## orc4 (Origin recognition complex subunit 4) in Danio rerio [F1QRE0]

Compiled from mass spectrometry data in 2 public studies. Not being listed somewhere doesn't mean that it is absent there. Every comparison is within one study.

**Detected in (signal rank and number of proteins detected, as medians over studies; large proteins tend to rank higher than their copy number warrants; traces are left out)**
larval trunk; rank 2700 of 5700 (1 study)
PAC2 cells; rank 4400 of 6400 (1 study)

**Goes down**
zebrafish PAC2 embryonic cell line cultured cells | day 14 (stationary phase) vs day 8 (exponential phase) | 2x (n=4)
zebrafish PAC2 embryonic cell line cultured cells | day 28 (late stationary phase) vs day 4 (early exponential phase) | 2.4x (n=3)
zebrafish PAC2 embryonic cell line cultured cells | day 18 (early stationary phase) vs day 7 (mid-exponential phase) | 1.8x (n=3)